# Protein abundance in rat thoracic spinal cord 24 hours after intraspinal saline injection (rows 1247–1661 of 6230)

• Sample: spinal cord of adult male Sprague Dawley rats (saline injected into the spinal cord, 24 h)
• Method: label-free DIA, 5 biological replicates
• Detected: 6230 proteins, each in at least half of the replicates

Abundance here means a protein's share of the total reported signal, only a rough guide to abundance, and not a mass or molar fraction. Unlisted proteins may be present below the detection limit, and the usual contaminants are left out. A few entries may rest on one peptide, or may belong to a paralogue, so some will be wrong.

Gene	Amount (ppm)
Rab3c	100
Atp2b1	100
Flot2	100
Agpat5	100
Rock2	100
Esyt2	100
Crk	100
Nap1l1	100
Pls1	100
Ca3	100
Sv2b	100
Copb1	100
Sik3	100
Rpl12	100
Gstz1	100
Dgkz	100
Map2k4	100
Trim36	100
Tbl2	100
Ivns1abp	100
Adcy9	100
Scn1a	100
Exoc6b	100
Rab2b	100
Q5U2Q3	100
Psmb1	100
Glod4	100
LOC120101567	100
Ass1	100
Pgls	100
Tanc1	100
Sh3bgrl1	100
Acp2	100
Aox1	100
Ndufb7	100
Gfus	100
Ccsap	100
Dnajb14	100
Ppid	100
Mcts1	100
Psma2	100
Lgals3	100
Get3	100
Rabif	100
Pgp	100
Macroh2a1	100
Eif3m	100
Ranbp1l1	100
Mtpn	100
Hspa12b	100
Scamp5	100
Dpp9	100
Pmm1	100
Nqo1	100
Ralgapa1	100
Kidins220	100
Slc17a6	100
Itpa	100
Slc27a1	100
Gria2	100
Dctn1	100
Stx1a	100
Cnn3	100
Scrib	100
Cp	100
Gnas	100
Phka1	100
Eif4e	100
Dbnl	100
Sumo3	100
U2af2	100
Ndrg4	100
Mvp	100
Pdcd5	99
Ehd4	99
Snx3	99
Sv2c	99
Prex1	99
Pdxdc1	99
Dock7	99
Parp1	99
Ppp2ca	99
Psmb2	98
Urod	98
Prodh	98
Stxbp5	98
Dpp6	98
Nap1l4	98
Psmb6	98
Nck2	98
Mtch1	98
Rps14	98
Rps3a	98
Txnrd1	97
Tma7	97
Ncln	97
Pcna	97
Rps18	97
Slc2a3	96
Nisch	96
Stk24	96
Gcsh	96
Fam162a	96
Srp72	96
Rpn1	96
Coro1b	96
C4	96
Pcdhga5	96
Mpp2	96
Psmb3	96
Sbf1	96
Dync1li2	96
Rcc2	96
Gpr37l1	95
Snf8	95
Ccdc93	95
Pgrmc2	95
Ruvbl2	95
Ptk7	95
Tfg	95
Adam11	95
Atl1	95
Itgb1	95
Rabep1	94
Maea	94
Tsc22d4	94
Eif4h	94
Csk	94
Sh3kbp1	94
Pum1	94
Edil3	94
Rps2	94
Tmem201	94
Ppme1	94
Acad9	94
Uba6	94
Dhx9	94
Bcap31	94
Negr1	94
Lum	94
Pfdn2	93
Ndufa1	93
Ugt8	93
Ndufa11	93
Hsd17b11	93
Cdk18	93
Ufsp2	93
Ivd	93
Pdcd6	93
Actr3b	93
Tsn	93
Ube2o	93
Uchl3	93
Gpcpd1	93
Chmp4b	93
Rps27l	92
Ablim2	92
Tsnax	92
Hars1	92
Katnal1	92
Fabp3	92
Pi4k2a	92
Psma8	92
Dnaja2	92
Gspt1	92
Nckipsd	92
Mpp3	92
Hnrnpll	91
Osbpl1a	91
Uggt1	91
Myo18a	91
Kcnd2	91
Nck1	91
Vps50	91
Usp24	91
Srsf7	91
Ppp1cb	91
Scg2	91
Mvk	90
Ctsb	90
Ppt1	90
Crip2	90
Rps13	90
AABR07004112.1	90
Hsdl2	90
Acss2	90
Rbm39	90
Ccdc22	90
Tns3	90
Dcakd	90
Abcb8	90
Hapln1	89
Inpp5a	89
Syn3	89
Adap1	89
Ddx3y	89
Mt-nd4	89
Nfu1	89
Me3	89
Prnp	89
Gfpt1	89
Acaca	89
Ptgr2	88
Pef1	88
Herc4	88
Inpp1	88
Pitpnb	88
Ostf1	88
Gfm1	88
Tbcb	88
Aco1	88
Aldh3a2	88
Pde1b	88
Mapre1	88
Hpx	87
Tbc1d24	87
Eml2	87
Rps16	87
Frrs1l	87
Fsd1	87
Meak7	87
Dtd1	87
Hint2	87
Svip	87
Tagln2	87
Rras2	87
Timm21	87
Ahcyl2	87
Wdr13	86
Apip	86
A1i3	86
Pafah1b3	86
Yars1	86
Dync1i1	86
Chp1	86
Nckap1	86
Arl6ip5	86
Slc16a1	86
Gstk1	86
Vti1a	86
Spast	86
Rab8b	86
Il1rap	86
Vps53	86
Nudc	86
Bgn	86
Paics	85
Esyt1	85
Sae1	85
Crkl	85
Acads	85
Galc	85
Rexo2	85
Cmtm5	85
App	85
Klc2	85
Cul1	85
Hnrnph2	85
Camk1d	85
Psd2	85
Ppp3r1	85
Cse1l	84
H1-0	84
Madd	84
Enpep	84
Mettl13	84
Sec31a	84
Vps4b	84
Rap2c	84
Sord	84
Srgap3	84
Lamc1	84
Cops3	84
Vta1	84
Lcmt1	83
Ddx23	83
Ppp2r2a	83
Rabgap1	83
Eif3a	83
Sgtb	83
Prpf8	83
Zfr	83
Mark1	83
Cyb5r1	83
Ddost	83
Psmb4	83
Spag9	83
Ubfd1	83
Pdcd6ip	83
Usp7	82
Rmnd1	82
Fmod	82
Hspa13	82
Hmgb1	82
Slc7a14	82
Slc25a25	82
Ppp5c	82
Nbas	82
Tnik	82
Mib1	82
Rps9	82
Snrnp200	82
Ilf3	82
Gyg1	81
Echdc1	81
Cox7b	81
Khsrp	81
Rap1b	81
Eci2	81
Dcn	81
Pde12	81
Tpp1	81
Pon2	81
Apoo	81
Pithd1	81
Opalin	81
Akap12	81
Paxx	81
Rps7	81
Gale	81
Rogdi	81
Ptms	80
Csad	80
Rpl30	80
Micos13	80
Nmt1	80
Decr1	80
Ubqln2	80
Itch	80
Gmpr	80
Sec23a	80
Rps28	80
Eif5	80
Farsb	80
Hnrnpl	80
S100a10	80
Adpgk	80
Bckdhb	80
Plxna1	79
Snrpc	79
Fxyd7	79
Pnpo	79
Dctn5	79
Rps5	79
Ppm1f	79
Epb41l1	79
Dpysl4	79
Sec24a	79
Wbp2	79
Gdap1l1	79
Tmem65	79
Thtpa	78
Slc25a46	78
Kgd4	78
Srprb	78
Pabpc4	78
Gamt	78
Mtap	78
Hapln4	78
Clcn2	78
Arpc5	78
Sirpa	78
Cul4a	78
Copb2	78
Tardbp	77
Acadvl	77
Fkbp3	77
Coro1a	77
Flot1	77
Msto1	77
Nono	77
Cd151	77
Dtna	77
Dnajc13	77
Ckap5	76
Sepsecs	76
Mvd	76
Arsa	76
Grsf1	76
Rps15a-ps3	76
Setd7	76
Aarsd1	76
Arsb	76
Eif3d	76
Pir	76
Pfdn1	76
Snrpa1	76
Srsf2	76
Pgm2	76
Rab35	76
Psph	76
Mars1	76
Kcnc3	76
Nap1l5	75
Rph3a	75
Xpnpep1	75
Cadm1	75
Snx2	75
Thumpd3	75
Armcx3	75
Comt	75
Copa	75
Fkbp5	75
Map6d1	75
Dhfr	75
Tars3	75
Trappc11	75
Psmc3	75
Hp	75
Gsta4	74
Acox1	74
Lrpprc	74
Ubr4	74
Hmox2	74
Dad1	74